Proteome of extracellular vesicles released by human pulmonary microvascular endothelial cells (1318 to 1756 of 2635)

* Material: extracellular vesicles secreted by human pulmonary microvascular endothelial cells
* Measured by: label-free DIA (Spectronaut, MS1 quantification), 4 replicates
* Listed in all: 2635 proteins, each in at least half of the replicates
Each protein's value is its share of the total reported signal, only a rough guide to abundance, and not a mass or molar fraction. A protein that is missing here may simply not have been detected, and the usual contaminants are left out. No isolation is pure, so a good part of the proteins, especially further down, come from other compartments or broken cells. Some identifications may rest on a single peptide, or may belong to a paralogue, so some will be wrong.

rank	gene_name	share (ppm)	seen_in	usual_location
1318	TGFB2	63	3/4	secreted and extracellular space
1319	USP9X	63	4/4	cytoplasm and cytosol
1320	M6PR	63	4/4	lysosome
1321	DCTN3	63	3/4	cytoplasm and cytoskeleton
1322	SEC24C	63	3/4	cytoplasmic vesicle and copii-coated vesicle membrane
1323	COPG1	62	4/4	cytoplasm and Golgi
1324	CAT	62	4/4	peroxisome
1325	CAPZA1	62	4/4	cytoplasm and cytoskeleton
1326	GSK3B	62	4/4	cytoplasm and nucleus
1327	HBS1L	62	2/4	cytoplasm
1328	PEA15	62	3/4	cytoplasm
1329	ETF1	62	4/4	cytoplasm
1330	USP7	62	4/4	nucleus and cytoplasm
1331	PSMD8	62	3/4	
1332	GCA	62	3/4	cytoplasm and cytoplasmic granule membrane
1333	STRAP	62	4/4	cytoplasm and nucleus
1334	RAD23B	62	3/4	nucleus and cytoplasm
1335	TRIP13	61	4/4	
1336	TRHDE	61	3/4	membrane
1337	CTNND1	61	4/4	cell junction and adherens junction
1338	RNH1	61	4/4	cytoplasm and nucleus
1339	ARL1	61	3/4	Golgi and membrane
1340	HADHB	61	4/4	mitochondrion and endoplasmic reticulum
1341	SLC16A1	61	4/4	cell membrane and basolateral cell membrane
1342	DHX15	61	4/4	nucleus and nucleolus
1343	PPAT	61	4/4	
1344	RRM1	61	3/4	cytoplasm
1345	STC1	61	4/4	secreted
1346	SF3B1	60	3/4	nucleus
1347	CORO1B	60	4/4	cytoplasm and cytoskeleton
1348	PAM	60	4/4	cytoplasmic vesicle and secretory vesicle membrane
1349	ISOC1	60	3/4	
1350	VSNL1	60	3/4	
1351	SBDS	60	4/4	cytoplasm and nucleus
1352	RPS10	60	4/4	cytoplasm and nucleus
1353	AP3B1	60	3/4	cytoplasmic vesicle and clathrin-coated vesicle membrane
1354	DCK	60	3/4	nucleus
1355	SYN2	60	2/4	synapse
1356	SCAMP3	59	4/4	membrane
1357	CHORDC1	59	4/4	
1358	KPNA2	59	3/4	cytoplasm and nucleus
1359	EML2	59	3/4	cytoplasm and cytoskeleton
1360	CRIP2	59	2/4	
1361	MINPP1	59	4/4	endoplasmic reticulum and secreted
1362	GALK2	59	3/4	
1363	TBCB	59	4/4	cytoplasm and cytoskeleton
1364	ZDHHC5	59	4/4	cell membrane and synapse
1365	LARS2	59	3/4	mitochondrion
1366	PCYT2	59	4/4	
1367	ESYT1	59	3/4	endoplasmic reticulum and cell membrane
1368	RANGAP1	59	3/4	cytoplasm and nucleus
1369	DLD	59	4/4	mitochondrion and nucleus
1370	LRPPRC	59	4/4	mitochondrion and nucleus
1371	NQO1	59	3/4	cytoplasm and cytosol
1372	SNCB	59	2/4	cytoplasm
1373	SRY	59	4/4	nucleus and cytoplasm
1374	UPF1	59	4/4	cytoplasm and p-body
1375	LTBP2	58	4/4	secreted and extracellular space
1376	EWSR1	58	4/4	nucleus and cytoplasm
1377	RPA1	58	4/4	nucleus and pml body
1378	SRSF3	58	4/4	nucleus and cytoplasm
1379	CLEC14A	58	4/4	membrane
1380	TMEM132A	58	4/4	Golgi and endoplasmic reticulum
1381	CTSZ	58	4/4	lysosome
1382	WDR77	58	3/4	nucleus and cytoplasm
1383	MCM2	58	3/4	nucleus and chromosome
1384	CD55	58	4/4	cell membrane and secreted
1385	NDRG1	57	4/4	cytoplasm and cytosol
1386	ATG3	57	2/4	cytoplasm
1387	CFH	57	3/4	secreted
1388	STAU1	57	3/4	cytoplasm and rough endoplasmic reticulum
1389	DNAJC7	57	4/4	cytoplasm and nucleus
1390	LZTFL1	57	3/4	cytoplasm
1391	OAF	57	3/4	
1392	CLSTN3	57	3/4	postsynaptic cell membrane and endoplasmic reticulum
1393	GLOD4	57	3/4	mitochondrion
1394	RAB34	57	3/4	cytoplasm and Golgi
1395	SCRN1	57	2/4	cytoplasm
1396	MAOB	57	3/4	mitochondrion
1397	CPA4	56	4/4	secreted
1398	MGAT2	56	4/4	Golgi
1399	RPL13A	56	4/4	cytoplasm
1400	PARP1	56	3/4	chromosome and nucleus
1401	C11orf68	56	2/4	
1402	XPOT	56	4/4	nucleus and cytoplasm
1403	BDNF	56	2/4	secreted
1404	NONO	56	3/4	nucleus and nucleolus
1405	HGS	56	4/4	cytoplasm and early endosome membrane
1406	COPS8	56	3/4	cytoplasm and nucleus
1407	VEGFA	56	3/4	cytoplasm and nucleus
1408	PFAS	55	3/4	cytoplasm
1409	EEF1B2	55	3/4	
1410	RPN1	55	4/4	endoplasmic reticulum and melanosome
1411	EIF5	54	3/4	cytoplasm
1412	ACADVL	54	3/4	mitochondrion
1413	VAT1L	54	4/4	
1414	NAXE	54	2/4	mitochondrion and secreted
1415	SOD2	54	3/4	mitochondrion
1416	STUB1	54	3/4	cytoplasm and nucleus
1417	MAN2B1	54	3/4	lysosome
1418	RSL1D1	54	3/4	nucleus and nucleolus
1419	ABHD14B	54	3/4	cytoplasm and nucleus
1420	RPS27	53	3/4	cytoplasm and nucleus
1421	SEMA3A	53	3/4	secreted
1422	WNT5B	53	4/4	secreted and extracellular space
1423	CMPK1	53	3/4	nucleus and cytoplasm
1424	B3GAT3	53	3/4	Golgi
1425	ACP2	53	3/4	lysosome
1426	F11R	52	4/4	cell junction and tight junction
1427	GALNT2	52	3/4	Golgi and secreted
1428	CAP2	52	4/4	cell membrane
1429	UFC1	52	3/4	
1430	C11orf54	52	4/4	nucleus and cytoplasm
1431	NIBAN1	52	4/4	cytoplasm and membrane
1432	CLDND1	52	4/4	cell junction and tight junction
1433	HNRNPL	52	4/4	nucleus and nucleoplasm
1434	NFIB/NFIC/NFIA/…	52	4/4	nucleus
1435	ARCN1	51	4/4	cytoplasm and Golgi
1436	PDIA6	51	4/4	endoplasmic reticulum and cell membrane
1437	HSPA13	51	3/4	microsome and endoplasmic reticulum
1438	PHYHIP	51	3/4	
1439	SUCLG1	51	2/4	mitochondrion
1440	MCM5	51	3/4	nucleus and chromosome
1441	KRT7	51	3/4	cytoplasm
1442	IPO5	51	4/4	cytoplasm and nucleus
1443	CARM1	51	3/4	nucleus and cytoplasm
1444	ACAT1	51	3/4	mitochondrion
1445	DDX23	50	2/4	nucleus and chromosome
1446	YIPF6	50	3/4	Golgi
1447	MVB12B	50	4/4	endosome and late endosome membrane
1448	TXNDC16	50	3/4	secreted and endoplasmic reticulum
1449	SCG2	50	2/4	secreted
1450	PLXNA2	50	4/4	cell membrane
1451	PRKCSH	50	3/4	endoplasmic reticulum
1452	NCBP1	50	3/4	nucleus and cytoplasm
1453	NPC1	50	3/4	late endosome membrane and lysosome
1454	SEC13	50	3/4	cytoplasmic vesicle and copii-coated vesicle membrane
1455	PTMS	50	4/4	
1456	NUDT21	49	3/4	nucleus and cytoplasm
1457	PDXP	49	3/4	cytoplasm and cytosol
1458	NUCB1	49	4/4	Golgi and cytoplasm
1459	SLC38A1	49	3/4	cell membrane
1460	RBX1	49	4/4	cytoplasm and nucleus
1461	CYCS	49	4/4	mitochondrion
1462	TOLLIP	49	4/4	cytoplasm and endosome
1463	NOMO1	49	4/4	endoplasmic reticulum
1464	SHMT1	49	3/4	cytoplasm
1465	RNMT	49	3/4	nucleus
1466	GAP43	49	3/4	cell membrane and cell projection
1467	ATL3	49	4/4	endoplasmic reticulum
1468	CSPG4	48	4/4	cell membrane and apical cell membrane
1469	CANT1	48	3/4	endoplasmic reticulum and Golgi
1470	EML4	48	3/4	cytoplasm and cytoskeleton
1471	ATP6V1G1	48	4/4	apical cell membrane
1472	UROD	48	3/4	cytoplasm and cytosol
1473	FKBP3	48	4/4	nucleus
1474	LMNB2	48	4/4	nucleus
1475	RPL23	48	4/4	cytoplasm
1476	PYCR3	48	3/4	cytoplasm
1477	PTGR1	47	4/4	cytoplasm
1478	NRBP1	47	4/4	cytoplasm and cell cortex
1479	KIRREL1	47	3/4	cell membrane
1480	CBR3	47	2/4	cytoplasm
1481	PLIN3	47	3/4	lipid droplet and endosome membrane
1482	CDH5	47	4/4	cell junction and adherens junction
1483	C1GALT1C1	47	2/4	membrane
1484	GJC1	47	3/4	cell membrane and cell junction
1485	ELP1	47	4/4	cytoplasm and nucleus
1486	SH3BGRL3	47	4/4	cytoplasm and cytosol
1487	TMSB4X	47	4/4	cytoplasm and cytoskeleton
1488	ADD1	47	3/4	cytoplasm and cytoskeleton
1489	VPS37B	47	4/4	late endosome membrane
1490	RPL18A	47	4/4	cytoplasm
1491	RPS19	46	3/4	cytoplasm and nucleus
1492	GART	46	3/4	
1493	TNFRSF10B	46	4/4	membrane
1494	AOC3	46	3/4	cell membrane
1495	CHUK	46	2/4	cytoplasm and nucleus
1496	PRDX3	46	3/4	mitochondrion and cytoplasm
1497	EPS15L1	46	4/4	cell membrane and nucleus
1498	H1-10	46	2/4	nucleus and chromosome
1499	EIF3I	46	4/4	cytoplasm
1500	LHFPL2	46	4/4	membrane
1501	RPL36A	46	4/4	cytoplasm
1502	CFL2	46	3/4	nucleus and cytoplasm
1503	LEPROT	46	4/4	Golgi and endosome membrane
1504	DDX39B	46	4/4	nucleus and cytoplasm
1505	UBA6	45	4/4	
1506	CAPG	45	3/4	nucleus and cytoplasm
1507	MGAT5	45	3/4	Golgi and secreted
1508	SEPTIN5	45	3/4	cytoplasm and cytoskeleton
1509	TMED1	45	2/4	cell membrane and endoplasmic reticulum
1510	PSMG2	45	3/4	nucleus
1511	LIN7C	45	3/4	cell membrane and basolateral cell membrane
1512	GTF2F2	45	2/4	nucleus
1513	FN3KRP	45	3/4	
1514	CCN3	45	3/4	secreted and cytoplasm
1515	NT5C2	45	4/4	cytoplasm and cytosol
1516	DYNLRB2/DYNLRB1	45	3/4	cytoplasm and cytoskeleton
1517	PRPS1L1	45	3/4	
1518	ABCE1	44	4/4	cytoplasm and mitochondrion
1519	SNRNP40	44	3/4	nucleus
1520	GM2A	44	3/4	lysosome
1521	CNRIP1	44	2/4	
1522	IFI16	44	3/4	nucleus and cytoplasm
1523	OXCT1	44	3/4	mitochondrion
1524	CBX1	44	4/4	nucleus
1525	HSD17B4	44	4/4	peroxisome
1526	CUL4A	44	4/4	
1527	OGN	44	3/4	secreted and extracellular space
1528	DCTN1	44	4/4	cytoplasm and cytoskeleton
1529	HUWE1	44	4/4	cytoplasm and nucleus
1530	CYB5A	44	4/4	endoplasmic reticulum and microsome membrane
1531	CAPN7	44	4/4	nucleus
1532	GSS	44	2/4	
1533	ACACA	43	4/4	cytoplasm and cytosol
1534	STX12	43	3/4	endosome membrane and Golgi
1535	LASP1	43	4/4	cytoplasm and cell cortex
1536	TSPAN9	43	3/4	membrane
1537	MPST	43	3/4	cytoplasm and mitochondrion
1538	RO60	43	2/4	cytoplasm
1539	SORT1	43	4/4	Golgi and endosome membrane
1540	FST	43	3/4	secreted and nucleus
1541	UBE2O	43	4/4	cytoplasm and nucleus
1542	COLGALT1	43	4/4	endoplasmic reticulum
1543	ST3GAL6	43	3/4	Golgi
1544	ILK	42	4/4	cell junction and focal adhesion
1545	PSMD4	42	3/4	
1546	EXOSC2	42	3/4	cytoplasm and nucleus
1547	MITD1	42	4/4	late endosome membrane and midbody
1548	PGAM4	42	3/4	
1549	SNRNP70	42	3/4	nucleus and nucleoplasm
1550	PNP	42	3/4	cytoplasm
1551	ARPC5L	42	3/4	cytoplasm and cytoskeleton
1552	KRT18	41	4/4	nucleus and cytoplasm
1553	PCDHGC3	41	4/4	cell membrane
1554	MLKL	41	4/4	cytoplasm and cell membrane
1555	B4GALT4	41	3/4	Golgi and secreted
1556	DYNLL1	41	3/4	cytoplasm and cytoskeleton
1557	ANKFY1	41	3/4	cytoplasm and endosome membrane
1558	CHID1	41	3/4	secreted and lysosome
1559	SNRPE	40	3/4	cytoplasm and cytosol
1560	OSGEP	40	3/4	cytoplasm and nucleus
1561	EXOSC6	40	3/4	cytoplasm and nucleus
1562	PVR	40	3/4	cell membrane and secreted
1563	RPS12	40	3/4	cytoplasm and nucleus
1564	PARP4	40	4/4	cytoplasm and nucleus
1565	SEC23B	40	4/4	cytoplasmic vesicle and copii-coated vesicle membrane
1566	TUFM	40	3/4	mitochondrion
1567	SYNPR	40	3/4	cytoplasmic vesicle and secretory vesicle
1568	MAPT	40	3/4	cytoplasm and cytosol
1569	MGAT4B	40	4/4	Golgi
1570	DNPH1	40	3/4	cytoplasm and nucleus
1571	SLC35B2	40	4/4	Golgi
1572	SWAP70	40	3/4	cytoplasm and cell membrane
1573	AP1S1	40	3/4	Golgi and cytoplasmic vesicle membrane
1574	DCTN2	40	4/4	cytoplasm and cytoskeleton
1575	ADK	40	3/4	nucleus and cytoplasm
1576	DPP9	40	3/4	cytoplasm and cytosol
1577	MKI67	40	4/4	chromosome and nucleus
1578	DNPEP	39	4/4	cytoplasm
1579	PSEN1	39	4/4	endoplasmic reticulum and Golgi
1580	DNAJB4	39	2/4	cytoplasm and cell membrane
1581	DNM1	39	3/4	cell membrane and membrane
1582	SMU1	39	3/4	cytoplasm and nucleus
1583	CYB5R3	39	4/4	endoplasmic reticulum and mitochondrion
1584	CKAP5	39	4/4	cytoplasm and cytoskeleton
1585	DDX5	39	3/4	nucleus and nucleolus
1586	MICB	39	3/4	cell membrane
1587	PGM2	39	3/4	cytoplasm and cytosol
1588	THOP1	39	3/4	cytoplasm
1589	IGFBP2	39	2/4	secreted
1590	CHD4	38	3/4	nucleus and cytoplasm
1591	SORD	38	4/4	mitochondrion and cell projection
1592	TRIM25	38	3/4	cytoplasm and stress granule
1593	SNX9	38	3/4	cytoplasmic vesicle membrane and cell membrane
1594	HNRNPD	38	4/4	nucleus and cytoplasm
1595	SEPTIN8	38	4/4	cytoplasm and cytoskeleton
1596	COPZ1	38	3/4	cytoplasm and Golgi
1597	BTD	38	2/4	secreted and extracellular space
1598	TGFBR2	38	3/4	cell membrane and membrane raft
1599	NIT2	38	3/4	cytoplasm
1600	CUL3	38	3/4	nucleus and Golgi
1601	RPLP2	38	3/4	
1602	PAFAH1B3	38	3/4	cytoplasm
1603	CPSF6	37	3/4	nucleus and nucleoplasm
1604	HMGB2	37	3/4	nucleus and chromosome
1605	MRI1	37	3/4	nucleus and cytoplasm
1606	PHB2	37	4/4	mitochondrion and cytoplasm
1607	OPA1	37	3/4	mitochondrion
1608	USP5	37	4/4	cytoplasm and stress granule
1609	FAT4	37	2/4	membrane
1610	DIAPH1	37	4/4	cell membrane and cell projection
1611	AIP	37	3/4	cytoplasm
1612	SAE1	37	4/4	nucleus
1613	OSBP	37	3/4	cytoplasm and cytosol
1614	KHDRBS1	37	3/4	nucleus and cytoplasm
1615	FBL	37	3/4	nucleus and nucleolus
1616	ERO1A	37	3/4	endoplasmic reticulum and Golgi
1617	DLG1	37	4/4	cell membrane and basolateral cell membrane
1618	HSDL2	37	3/4	peroxisome and mitochondrion
1619	UBE2Z	36	3/4	cytoplasm and nucleus
1620	DKC1	36	3/4	nucleus and nucleolus
1621	GOLGA3	36	3/4	cytoplasm and Golgi
1622	SH3GLB2	36	4/4	cytoplasm
1623	ACTR3B	36	2/4	cytoplasm and cytoskeleton
1624	HK1	36	4/4	mitochondrion and cytoplasm
1625	FMNL1	36	2/4	cytoplasm and cell membrane
1626	ASAH1	36	2/4	lysosome and secreted
1627	ABRAXAS2	36	4/4	cytoplasm and nucleus
1628	TMEM167A	36	3/4	Golgi
1629	PEPD	36	3/4	
1630	PDE12	36	3/4	mitochondrion
1631	PTPRJ	36	3/4	cell membrane and cell projection
1632	HAT1	36	2/4	nucleus and mitochondrion
1633	SNX5	35	3/4	endosome and early endosome
1634	STAG2	35	4/4	nucleus and chromosome
1635	GNPDA2	35	2/4	cytoplasm
1636	ANP32B	35	3/4	nucleus and cytoplasm
1637	GALNT7	35	3/4	Golgi
1638	CRIM1	35	4/4	secreted and cell membrane
1639	HSPB1	35	4/4	cytoplasm and nucleus
1640	DRG1	35	3/4	nucleus and cytoplasm
1641	PDHX	35	4/4	mitochondrion
1642	NRXN3	35	3/4	presynaptic cell membrane
1643	PLXNA1	35	4/4	cell membrane
1644	RNASE4	35	3/4	secreted
1645	UFL1	35	2/4	endoplasmic reticulum and cytoplasm
1646	SLC32A1	35	2/4	cytoplasmic vesicle membrane and presynapse
1647	NME2P1	35	2/4	
1648	AGL	35	3/4	cytoplasm
1649	FRAS1	35	4/4	cell membrane
1650	CPZ	34	4/4	secreted and extracellular space
1651	SLC39A3	34	3/4	cell membrane and apical cell membrane
1652	SLC39A1	34	3/4	cell membrane and endoplasmic reticulum
1653	SLC31A1	34	3/4	cell membrane and early endosome membrane
1654	POR	34	3/4	endoplasmic reticulum
1655	PTPRG	34	3/4	membrane
1656	AIDA	34	3/4	
1657	SDHA	34	4/4	mitochondrion
1658	FAHD1	34	3/4	mitochondrion and cytoplasm
1659	PBDC1	34	3/4	
1660	UBASH3B	34	2/4	cytoplasm and nucleus
1661	CUL2	34	4/4	nucleus
1662	PGP	34	2/4	
1663	CCAR2	34	4/4	nucleus and cytoplasm
1664	LONP1	34	3/4	mitochondrion
1665	EIF3G	33	4/4	cytoplasm and nucleus
1666	OGT	33	3/4	nucleus and cytoplasm
1667	SLC2A3/SLC2A14	33	3/4	cell membrane and perikaryon
1668	MAN1B1	33	3/4	endoplasmic reticulum
1669	CTSV	33	2/4	lysosome
1670	NAA50	33	4/4	cytoplasm and nucleus
1671	CSNK2A2	33	3/4	nucleus and cytoplasm
1672	SEMA6B	33	3/4	cell membrane
1673	CYB5B	33	4/4	mitochondrion
1674	CPOX	33	4/4	mitochondrion
1675	MCM3	33	4/4	nucleus and chromosome
1676	KPNA6	33	3/4	
1677	POLR2C	33	3/4	nucleus
1678	MATN3	33	4/4	secreted
1679	ARHGAP29	33	3/4	
1680	NAGK	33	3/4	
1681	VAC14	33	4/4	endosome membrane and microsome membrane
1682	PRPF4	33	3/4	nucleus
1683	CSRP1	33	3/4	nucleus
1684	NUP85	33	2/4	nucleus and nuclear pore complex
1685	PKP1	33	4/4	cell junction and desmosome
1686	CADPS	33	2/4	synapse and cytoplasmic vesicle
1687	GFPT1	33	3/4	
1688	TRIM2	32	3/4	cytoplasm
1689	TOMM34	32	3/4	cytoplasm and mitochondrion
1690	P3H1	32	4/4	endoplasmic reticulum and secreted
1691	ACAD9	32	3/4	mitochondrion
1692	SRP54	32	3/4	nucleus and cytoplasm
1693	POLR2H	32	3/4	nucleus and nucleolus
1694	RPP30	32	4/4	nucleus and nucleolus
1695	MATN4	32	2/4	secreted
1696	NOP58	32	3/4	nucleus and nucleolus
1697	AK1	32	4/4	cytoplasm
1698	TUBA1C	32	3/4	cytoplasm and cytoskeleton
1699	IFNGR1	32	3/4	cell membrane
1700	HNRNPF	32	3/4	nucleus and nucleoplasm
1701	EFEMP2	32	3/4	secreted and extracellular space
1702	NHP2	32	3/4	nucleus and nucleolus
1703	DNAJB1	32	3/4	cytoplasm and nucleus
1704	PEAR1	32	2/4	cell membrane and cell projection
1705	HADH	32	3/4	mitochondrion
1706	TMEM50B	32	3/4	endoplasmic reticulum and Golgi
1707	TMEM87A	32	3/4	cell membrane and Golgi
1708	KPNA3	32	3/4	cytoplasm and nucleus
1709	TRIM28	32	2/4	nucleus
1710	TGFB1	31	3/4	secreted and extracellular space
1711	SIRPA	31	4/4	membrane
1712	AIMP2	31	3/4	cytoplasm and cytosol
1713	EGFR	31	4/4	cell membrane and endoplasmic reticulum
1714	CCDC80	31	4/4	secreted and extracellular space
1715	LRRC1	31	3/4	cytoplasm and membrane
1716	FAF1	31	3/4	nucleus
1717	HCFC1	31	3/4	cytoplasm and nucleus
1718	AKR7A2	31	3/4	mitochondrion and Golgi
1719	LRRC57	31	3/4	membrane
1720	AP3M1	31	3/4	Golgi and cytoplasmic vesicle membrane
1721	NDUFS1	31	4/4	mitochondrion
1722	PSMD10	31	3/4	cytoplasm and nucleus
1723	TWF2	31	3/4	cytoplasm and cytoskeleton
1724	MTDH	31	2/4	endoplasmic reticulum and nucleus
1725	RPL32	31	3/4	cytoplasm
1726	PAFAH1B2	31	3/4	cytoplasm
1727	PRKAG1	31	3/4	
1728	LLGL1	31	3/4	early endosome membrane and Golgi
1729	MTA2	30	4/4	nucleus
1730	THOC1	30	3/4	nucleus and nucleoplasm
1731	TFPI2	30	3/4	secreted
1732	AIFM1	30	4/4	mitochondrion and cytoplasm
1733	CTSA	30	2/4	lysosome
1734	POF1B	30	3/4	cell junction and tight junction
1735	SCARB1	30	3/4	cell membrane and membrane
1736	RPN2	30	3/4	endoplasmic reticulum
1737	CNDP2	30	4/4	cytoplasm
1738	MCM6	30	3/4	nucleus and chromosome
1739	RAB12	30	3/4	recycling endosome membrane and lysosome
1740	TTN	30	3/4	cytoplasm and nucleus
1741	TGOLN2	30	4/4	cell membrane and Golgi
1742	PCDH7	30	3/4	cell membrane
1743	DCPS	30	4/4	cytoplasm and nucleus
1744	NAPG	30	4/4	membrane and Golgi
1745	QTRT1	30	3/4	cytoplasm and mitochondrion
1746	BIN1	30	3/4	nucleus and cytoplasm
1747	ACSL4	30	4/4	mitochondrion and peroxisome
1748	SEMA4B	29	2/4	membrane
1749	NRDC	29	4/4	mitochondrion and cell projection
1750	QSOX2	29	3/4	membrane and secreted
1751	HEBP1	29	2/4	cytoplasm
1752	SELENBP1	29	2/4	nucleus and cytoplasm
1753	RNPEP	29	4/4	secreted
1754	SART3	29	3/4	nucleus and nucleoplasm
1755	FH	29	3/4	mitochondrion and cytoplasm
1756	SMC1A	29	3/4	nucleus and chromosome